# PSPC1, Paraspeckle component 1, Sus scrofa [A0A286ZKW2]

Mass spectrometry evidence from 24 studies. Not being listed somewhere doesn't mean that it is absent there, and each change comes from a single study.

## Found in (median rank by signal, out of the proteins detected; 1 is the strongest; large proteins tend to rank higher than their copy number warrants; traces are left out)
- endometrium | no. 400 of 5100 (1 study)
- pancreatic ductal organoids | no. 730 of 8300 (1 study)
- IPEC-J2 cells (Sus scrofa with Salmonella enterica) | no. 410 of 2100 (1 study)
- IPEC-J2 cells | no. 450 of 2000 (1 study)
- granulosa cells | no. 630 of 3700 (2 studies, 240 to 1000)
- pancreas | no. 840 of 6500 (2 studies, 650 to 1000)
- right ventricle | no. 770 of 5000 (1 study)
- peripheral blood mononuclear cells | no. 580 of 2800 (1 study)
- lung | no. 730 of 4200 (2 studies, 520 to 950)
- left atrium | no. 840 of 5200 (1 study)
- cecum | no. 720 of 3500 (1 study)
- right atrium | no. 880 of 5200 (1 study)
- ileum | no. 740 of 3300 (1 study)
- longissimus dorsi muscle | no. 940 of 5100 (1 study)
- left ventricle | no. 940 of 5000 (1 study)
- airway leukocytes | no. 660 of 2400 (1 study)
- pituitary gland | no. 1100 of 6400 (1 study)
- small intestine submucosa | no. 520 of 1300 (1 study)
- proximal colon | no. 900 of 3500 (1 study)
- stomach fundus | no. 760 of 2400 (1 study)
- vocal fold | no. 650 of 1600 (1 study)
- jejunum | no. 990 of 3500 (1 study)
- lung | no. 1200 of 4600 (1 study)
- anterior pituitary cells | no. 1500 of 6400 (1 study)
- cerebral cortex | no. 1200 of 4600 (1 study)
- lung lower lobe | no. 1000 of 3200 (1 study)
- lung upper lobe | no. 1000 of 2900 (1 study)
- stomach pylorus | no. 1100 of 3000 (1 study)
- liver | no. 1500 of 5600 (1 study)
- duodenum | no. 1200 of 3500 (1 study)
- kidney | no. 1300 of 3300 (1 study)
- breast | no. 1200 of 2200 (1 study)
- caudate nucleus | no. 1900 of 5100 (1 study)
- artery | no. 1200 of 2100 (1 study)
- distal colon | no. 1700 of 3200 (1 study)
- heart left ventricle | no. 2000 of 3500 (1 study)
- skeletal muscle | no. 2100 of 3000 (1 study)

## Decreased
- longissimus dorsi muscle of large-body Lijiang pigs; 6 months vs 0 months old, large-body Lijiang pigs: 2.6-fold (n=3)
- longissimus dorsi muscle of small-body Lijiang pigs; 6 months vs 0 months old, small-body Lijiang pigs: 2.2-fold (n=3)